# Kctd10, BTB/POZ domain-containing adapter for CUL3-mediated RhoA degradation protein 3, Rattus norvegicus

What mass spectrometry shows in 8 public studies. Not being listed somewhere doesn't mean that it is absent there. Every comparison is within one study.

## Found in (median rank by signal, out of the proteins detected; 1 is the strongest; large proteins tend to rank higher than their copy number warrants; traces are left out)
* glomerulus: no. 3400 of 6200 (1 study)
* heart primordium: no. 3700 of 7200 (1 study)
* primitive heart tube: no. 4000 of 7100 (1 study)
* heart: no. 4100 of 6700 (1 study)
* bone marrow mesenchymal stromal cells: no. 4200 of 7300 (1 study)
* kidney tubules: no. 4000 of 5900 (1 study)
* INS-1E cells: no. 5300 of 10000 (1 study)
* hippocampus: no. 5000 of 8500 (2 studies, 4300 to 5600)
* neurointermediate lobe of pituitary: no. 5100 of 7800 (1 study)

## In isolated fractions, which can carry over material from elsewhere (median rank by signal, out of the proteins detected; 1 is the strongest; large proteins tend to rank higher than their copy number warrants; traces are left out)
* INS-1E cells, nucleus: no. 2500 of 9300 (1 study)

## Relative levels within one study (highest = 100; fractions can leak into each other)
* fractions of INS-1E cells: nucleus 100, cytoplasm 48, whole 26, membranes 11

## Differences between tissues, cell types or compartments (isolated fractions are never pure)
* Rattus norvegicus INS-1E cells | membrane fraction vs total lysate | 2.9× lower (n=3)
* Rattus norvegicus INS-1E cells | nucleus vs total lysate | 3.7× higher (n=3)